== Genome assembly chromosome: II (wPR4g) in Triticum aestivum [Q3BER7] ==

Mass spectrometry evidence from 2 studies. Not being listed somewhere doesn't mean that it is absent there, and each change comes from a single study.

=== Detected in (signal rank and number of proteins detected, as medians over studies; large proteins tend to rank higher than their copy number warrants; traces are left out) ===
- leaf: rank 1400 of 4100 (1 study)
- root: rank 2000 of 6100 (1 study)

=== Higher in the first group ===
- drought (20% PEG-6000, 8 days) vs control, in leaves of hydroponically grown wheat seedlings (cultivar Leningradskaya 6): 5.3x (n=3)